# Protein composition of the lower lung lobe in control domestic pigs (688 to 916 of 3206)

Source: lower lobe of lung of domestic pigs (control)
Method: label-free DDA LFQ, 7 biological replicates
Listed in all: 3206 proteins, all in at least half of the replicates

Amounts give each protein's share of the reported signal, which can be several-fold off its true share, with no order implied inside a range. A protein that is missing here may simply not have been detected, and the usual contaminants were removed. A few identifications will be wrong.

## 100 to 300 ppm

| gene | protein |
| --- | --- |
| AARS1 | alanine--tRNA ligase, cytoplasmic |
| ACAT1 | acetyl-CoA acetyltransferase, mitochondrial isoform X1 |
| ACAT2 | acetyl-CoA acetyltransferase, cytosolic |
| ACSL6 | long-chain-fatty-acid--CoA ligase 6 isoform X4 |
| ADD3 | gamma-adducin isoform X2 |
| ADIPOQ | adiponectin precursor |
| AGT | angiotensinogen |
| AK1 | Adenylate kinase isoenzyme 1 |
| AK3 | GTP:AMP phosphotransferase AK3, mitochondrial isoform X1 |
| AKR7A2 | aflatoxin B1 aldehyde reductase member 2 |
| ALDH1L2 | mitochondrial 10-formyltetrahydrofolate dehydrogenase |
| ALDH3A2 | fatty aldehyde dehydrogenase isoform X1 |
| ALDH4A1 | delta-1-pyrroline-5-carboxylate dehydrogenase, mitochondrial |
| AP1B1 | AP-1 complex subunit beta-1 isoform X3 |
| AP2M1 | AP-2 complex subunit mu isoform X1 |
| APEX1 | DNA-(apurinic or apyrimidinic site) lyase isoform X1 |
| APMAP | adipocyte plasma membrane-associated protein |
| APOA4 | Apolipoprotein A-IV |
| APOE | Apolipoprotein E |
| APPL1 | DCC-interacting protein 13-alpha |
| ASAH1 | acid ceramidase |
| ASPN | asporin isoform X1 |
| ATL3 | atlastin-3 isoform X2 |
| ATOX1 | copper transport protein ATOX1 |
| ATP2B4 | plasma membrane calcium-transporting ATPase 4 isoform X2 |
| ATP5F1D | ATP synthase subunit delta, mitochondrial |
| ATP5MG | ATP synthase subunit g, mitochondrial |
| ATP5PB | ATP synthase F(0) complex subunit B1, mitochondrial |
| ATP6V1B2 | V-type proton ATPase subunit B, brain isoform |
| BANF1 | barrier-to-autointegration factor |
| BASP1 | brain acid soluble protein 1 |
| BDH2 | 3-hydroxybutyrate dehydrogenase type 2 |
| CACYBP | calcyclin-binding protein isoform X1 |
| CBX3 | chromobox protein homolog 3 isoform X2 |
| CCAR2 | cell cycle and apoptosis regulator protein 2 |
| CD163 | scavenger receptor cysteine-rich type 1 protein M130 isoform X1 |
| CD44 | CD44 antigen isoform X9 |
| CD47 | Leukocyte surface antigen CD47 |
| CD74 | CD74 antigen |
| CD9 | CD9 antigen |
| CDH5 | Cadherin-5 |
| CHI3L1 | Chitinase-3-like protein 1 |
| CLEC3B | tetranectin |
| CLTA | clathrin light chain A isoform X4 |
| CMPK1 | UMP-CMP kinase |
| COL1A2 | collagen alpha-2(I) chain precursor |
| COX4I1 | cytochrome c oxidase subunit 4 isoform 1, mitochondrial |
| COX6B | cytochrome c oxidase subunit 6B1 isoform X1 |
| CRABP1 | cellular retinoic acid-binding protein 1 |
| CSRP2 | cysteine and glycine-rich protein 2 isoform X2 |
| CTSC | dipeptidyl peptidase 1 isoform X1 |
| CTSS | cathepsin S |
| CYC1 | cytochrome c1, heme protein, mitochondrial |
| CYRIB | protein FAM49B |
| DDOST | Dolichyl-diphosphooligosaccharide--protein glycosyltransferase 48 kDa subunit |
| DECR1 | 2,4-dienoyl-CoA reductase, mitochondrial |
| DHX15 | pre-mRNA-splicing factor ATP-dependent RNA helicase DHX15 |
| DYNC1I2 | cytoplasmic dynein 1 intermediate chain 2 |
| EFTUD2 | 116 kDa U5 small nuclear ribonucleoprotein component |
| EIF2S1 | Eukaryotic translation initiation factor 2 subunit 1 |
| EIF4G1 | eukaryotic translation initiation factor 4 gamma 1 isoform X17 |
| ELOB | elongin-B |
| EML2 | echinoderm microtubule-associated protein-like 2 isoform X4 |
| ENAH | protein enabled homolog isoform X20 |
| ERH | enhancer of rudimentary homolog |
| ERP44 | endoplasmic reticulum resident protein 44 precursor |
| ETFB | Electron transfer flavoprotein subunit beta |
| EVPL | envoplakin |
| F13A1 | coagulation factor XIII A chain |
| FABP4 | Fatty acid-binding protein, adipocyte |
| FDPS | farnesyl pyrophosphate synthase isoform X4 |
| FLOT1 | Flotillin-1 |
| FMO2 | dimethylaniline monooxygenase 2 isoform X1 |
| FMOD | fibromodulin |
| GALK1 | galactokinase |
| GBE1 | 1,4-alpha-glucan-branching enzyme |
| GFPT1 | glutamine--fructose-6-phosphate aminotransferase 1 isoform X1 |
| GNAS | guanine nucleotide-binding protein G(s) subunit alpha isoform X1 |
| GPD2 | glycerol-3-phosphate dehydrogenase, mitochondrial isoform X3 |
| GSR | glutathione reductase, mitochondrial |
| HIBADH | 3-hydroxyisobutyrate dehydrogenase, mitochondrial |
| HK3 | hexokinase-3 isoform X1 |
| HMOX1 | Heme oxygenase 1 |
| HNRNPA0 | heterogeneous nuclear ribonucleoprotein A0 |
| HNRNPH3 | heterogeneous nuclear ribonucleoprotein H3 isoform X1 |
| HPRT1 | Hypoxanthine-guanine phosphoribosyltransferase |
| HSD17B12 | very-long-chain 3-oxoacyl-CoA reductase isoform X1 |
| HSPA12B | heat shock 70 kDa protein 12B isoform X2 |
| IDH3A | Isocitrate dehydrogenase [NAD] subunit alpha, mitochondrial |
| IPO5 | importin-5 |
| JCHAIN | immunoglobulin J chain |
| KARS1 | lysine--tRNA ligase isoform X2 |
| KHDRBS1 | KH domain-containing, RNA-binding, signal transduction-associated protein 1 |
| KNG1 | kininogen-1 isoform X1 |
| LOC100513346 | coronin-7 isoform X6 |
| LOC110260088 | eukaryotic translation initiation factor 3 subunit C |
| LOC110262272 | 40S ribosomal protein S27-like |
| LRRFIP1 | leucine-rich repeat flightless-interacting protein 1 isoform X31 |
| LTBP2 | latent-transforming growth factor beta-binding protein 2 isoform X3 |
| MARCKS | myristoylated alanine-rich C-kinase substrate |
| MCAM | cell surface glycoprotein MUC18 isoform X3 |
| MGP | Matrix Gla protein |
| MPRIP | myosin phosphatase Rho-interacting protein isoform X7 |
| MRC2 | C-type mannose receptor 2 |
| MT-CO2 | Cytochrome c oxidase subunit 2 |
| MTPN | myotrophin isoform X1 |
| NACA | nascent polypeptide-associated complex subunit alpha isoform X2 |
| NAGK | N-acetyl-D-glucosamine kinase isoform X1 |
| NAP1L1 | nucleosome assembly protein 1-like 1 isoform X1 |
| NAP1L4 | nucleosome assembly protein 1-like 4 isoform X2 |
| NIBAN1 | protein Niban |
| NNT | NAD(P) transhydrogenase, mitochondrial isoform X1 |
| NQO2 | ribosyldihydronicotinamide dehydrogenase isoform X1 |
| NUDC | nuclear migration protein nudC |
| OXCT1 | Succinyl-CoA:3-ketoacid coenzyme A transferase 1, mitochondrial |
| PAFAH1B1 | Platelet-activating factor acetylhydrolase IB subunit alpha |
| PCMT1 | Protein-L-isoaspartate(D-aspartate) O-methyltransferase |
| PCYOX1 | prenylcysteine oxidase 1 |
| PDE5A | cGMP-specific 3,5-cyclic phosphodiesterase isoform X4 |
| PDHA1 | pyruvate dehydrogenase E1 component subunit alpha, somatic form, mitochondrial |
| PDHB | pyruvate dehydrogenase E1 component subunit beta, mitochondrial |
| PDXK | Pyridoxal kinase |
| PGM3 | Phosphoacetylglucosamine mutase |
| PICALM | phosphatidylinositol-binding clathrin assembly protein isoform X22 |
| PITPNB | phosphatidylinositol transfer protein beta isoform isoform X1 |
| PLIN3 | Perilipin-3 |
| PLOD3 | procollagen-lysine,2-oxoglutarate 5-dioxygenase 3 isoform X2 |
| PPP1CB | Serine/threonine-protein phosphatase PP1-beta catalytic subunit |
| PREP | Prolyl endopeptidase |
| PRKACB | cAMP-dependent protein kinase catalytic subunit beta isoform X9 |
| PRMT1 | protein arginine N-methyltransferase 1 isoform X2 |
| PRPF19 | pre-mRNA-processing factor 19 |
| PRPS2 | ribose-phosphate pyrophosphokinase 2 |
| PRXL2A | redox-regulatory protein FAM213A isoform X3 |
| PSMA2 | proteasome subunit alpha type-2 |
| PSMB3 | proteasome subunit beta type-3 |
| PSMB4 | proteasome subunit beta type-4 |
| PSMC2 | 26S protease regulatory subunit 7 |
| PSMC3 | 26S protease regulatory subunit 6A isoform X2 |
| PSMC4 | 26S protease regulatory subunit 6B |
| PSMC6 | 26S protease regulatory subunit 10B |
| PSMD1 | 26S proteasome non-ATPase regulatory subunit 1 |
| PSMD11 | 26S proteasome non-ATPase regulatory subunit 11 |
| PSMD13 | 26S proteasome non-ATPase regulatory subunit 13 |
| PSMD3 | 26S proteasome non-ATPase regulatory subunit 3 |
| PTGES3 | prostaglandin E synthase 3 isoform X2 |
| PTMA | prothymosin alpha |
| PTPRC | receptor-type tyrosine-protein phosphatase C |
| PXN | paxillin isoform X7 |
| QARS1 | glutamine--tRNA ligase |
| QDPR | Dihydropteridine reductase |
| RAB2A | ras-related protein Rab-2A |
| RAD23B | UV excision repair protein RAD23 homolog B |
| RANBP1 | ran-specific GTPase-activating protein |
| RARS1 | arginine--tRNA ligase, cytoplasmic |
| RBM14 | RNA-binding protein 14 |
| RBMX | RNA-binding motif protein, X chromosome isoform X1 |
| RCN1 | reticulocalbin-1 |
| RCN2 | reticulocalbin-2 isoform X2 |
| REEP5 | receptor expression-enhancing protein 5 |
| RETN | resistin precursor |
| ROCK2 | Rho-associated protein kinase 2 |
| RPL10A | 60S ribosomal protein L10a isoform X1 |
| RPL22 | Large ribosomal subunit protein eL22 |
| RPL30 | 60S ribosomal protein L30 isoform X1 |
| RPL9 | 60S ribosomal protein L9 isoform X1 |
| RPS15A | 40S ribosomal protein S15a isoform X1 |
| RPS16 | Small ribosomal subunit protein uS9 |
| RPS17 | Small ribosomal subunit protein eS17 |
| RPS19 | 40S ribosomal protein S19 isoform X2 |
| RPS20 | Small ribosomal subunit protein uS10 |
| RPS25 | 40S ribosomal protein S25 |
| RPS4X | 40S ribosomal protein S4, X isoform |
| RPS5 | 40S ribosomal protein S5 |
| RTN4 | reticulon-4 isoform X3 |
| RUVBL1 | ruvB-like 1 isoform X1 |
| SCGB1A1 | uteroglobin |
| SEC13 | protein SEC13 homolog |
| SEPTIN8 | septin-8 isoform X7 |
| SF3A1 | splicing factor 3A subunit 1 |
| SF3B1 | splicing factor 3B subunit 1 isoform X1 |
| SFTPB | pulmonary surfactant-associated protein B isoform X1 |
| SH3BGRL | SH3 domain-binding glutamic acid-rich-like protein isoform X2 |
| SIGLEC1 | sialoadhesin isoform X2 |
| SLA-DRA | MHC class II DR-alpha precursor |
| SLC34A2 | sodium-dependent phosphate transport protein 2B isoform X1 |
| SMTN | smoothelin |
| SNRPN | small nuclear ribonucleoprotein-associated protein N isoform X1 |
| SORBS2 | sorbin and SH3 domain-containing protein 2 isoform X6 |
| SORBS3 | vinexin |
| SRSF2 | Serine/arginine-rich splicing factor 2 |
| SRSF7 | serine/arginine-rich splicing factor 7 isoform X6 |
| SUB1 | activated RNA polymerase II transcriptional coactivator p15 |
| SUCLG1 | Succinate--CoA ligase [ADP/GDP-forming] subunit alpha, mitochondrial |
| SULT1A3 | sulfotransferase 1A3 |
| SUN2 | SUN domain-containing protein 2 isoform X1 |
| SYNCRIP | heterogeneous nuclear ribonucleoprotein Q isoform X3 |
| TES | Testin |
| TFG | protein TFG isoform X4 |
| TINAGL1 | tubulointerstitial nephritis antigen-like isoform X1 |
| TMED10 | transmembrane emp24 domain-containing protein 10 |
| TNS3 | tensin-3 isoform X1 |
| TPR | nucleoprotein TPR isoform X1 |
| TPT1 | Translationally-controlled tumor protein |
| TUBB2B | tubulin beta-2B chain |
| U2AF2 | splicing factor U2AF 65 kDa subunit |
| UBE2L3 | ubiquitin-conjugating enzyme E2 L3 |
| UBE2V1 | ubiquitin-conjugating enzyme E2 variant 1 |
| UGDH | UDP-glucose 6-dehydrogenase |
| UGP2 | UTP--glucose-1-phosphate uridylyltransferase isoform X1 |
| VAMP3 | vesicle-associated membrane protein 3 |
| VPS29 | vacuolar protein sorting-associated protein 29 isoform X2 |
| WARS1 | tryptophan--tRNA ligase, cytoplasmic |
| YARS1 | tyrosine--tRNA ligase, cytoplasmic isoform X1 |
| YBX1 | nuclease-sensitive element-binding protein 1 |

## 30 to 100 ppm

| gene name | name |
| --- | --- |
| ACSL1 | long-chain-fatty-acid--CoA ligase 1 isoform X1 |
| ARRB1 | beta-arrestin-1 isoform X8 |
| CPNE3 | copine-3 isoform X4 |
| EIF6 | eukaryotic translation initiation factor 6 isoform X1 |
| EWSR1 | RNA-binding protein EWS isoform X11 |
| MACROH2A1 | core histone macro-H2A.1 isoform X4 |
| RPS18 | Small ribosomal subunit protein uS13 |
| RPS3A | 40S ribosomal protein S3a |
| SERPINF2 | alpha-2-antiplasmin |
| SH3GL1 | endophilin-A2 isoform X2 |
| SLC25A24 | calcium-binding mitochondrial carrier protein SCaMC-1 |
| SMC3 | structural maintenance of chromosomes protein 3 |
| SNX1 | sorting nexin-1 |
| SPTA1 | spectrin alpha chain, erythrocytic 1 |